Bad – Bcl2-associated agonist of cell death, Rattus norvegicus

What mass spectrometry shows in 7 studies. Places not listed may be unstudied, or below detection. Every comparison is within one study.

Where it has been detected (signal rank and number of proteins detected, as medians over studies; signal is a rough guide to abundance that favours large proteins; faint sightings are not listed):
• atrial cardiomyocytes — no. 1300 of 4400 (1 study)
• bone marrow mesenchymal stromal cells — no. 2700 of 7300 (1 study)
• hippocampus — no. 4000 of 8500 (2 studies)
• medial prefrontal cortex — no. 3000 of 4500 (1 study)
• INS-1E cells — no. 7000 of 10000 (1 study)

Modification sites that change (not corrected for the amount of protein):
• S171 phosphorylation (O35147): differentiated rat L6 myotubes; DNP vs untreated: 2.9x higher (n=4)
• S171 phosphorylation (O35147): differentiated rat L6 myotubes; aripiprazole vs untreated: 3.7x higher (n=4)
• S171 phosphorylation (O35147): differentiated rat L6 myotubes; hyperosmotic stress vs untreated: 2.4x higher (n=3)